Zfp978 (Zinc finger protein 978), Mus musculus [A2A7I1]

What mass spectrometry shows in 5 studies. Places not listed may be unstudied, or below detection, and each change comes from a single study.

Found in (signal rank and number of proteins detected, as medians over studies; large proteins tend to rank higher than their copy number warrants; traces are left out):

* pluripotent stem cells  #2800 of 7000 (1 study)
* embryonic stem cells  #4000 of 7200 (1 study)
* CGR8 cells  #3700 of 6000 (1 study)

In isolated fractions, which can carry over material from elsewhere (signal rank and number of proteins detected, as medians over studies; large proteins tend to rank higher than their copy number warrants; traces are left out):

* embryonic stem cells, chromatin  #760 of 7900 (1 study)
* pluripotent stem cells, chromatin  #1300 of 5600 (1 study)

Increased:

* 24 h of epiblast-like cell induction vs untreated, in mouse embryonic stem cells (E14TG2a) differentiated towards epiblast-like cells: 2.6x (n=4)

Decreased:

* 72 h of epiblast-like cell induction vs untreated, in mouse embryonic stem cells (E14TG2a) differentiated towards epiblast-like cells: 3x (n=4)
* 48 h vs 0 h, in mouse embryonic stem cell-derived gastruloids: 2.3x (n=3)
* 96 h vs 0 h, in mouse embryonic stem cell-derived gastruloids: quantified only in 0 h (n=3)
* 120 h vs 0 h, in mouse embryonic stem cell-derived gastruloids: quantified only in 0 h (n=3)